## Plasmodium falciparum PF3D7_1202900 High mobility group protein B1

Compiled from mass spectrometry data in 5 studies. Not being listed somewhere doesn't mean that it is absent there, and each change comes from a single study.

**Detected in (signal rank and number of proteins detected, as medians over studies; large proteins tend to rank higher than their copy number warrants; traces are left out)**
- cultured cells (Plasmodium falciparum with Homo sapiens)  #71 of 2500 (1 study)
- cultured cells  #390 of 3800 (2 studies, 160 to 620)
- asexual blood stage (Plasmodium falciparum with Homo sapiens)  #540 of 5900 (1 study)
- gametocytes  #590 of 4300 (1 study)
- stage V gametocytes  #680 of 2300 (1 study)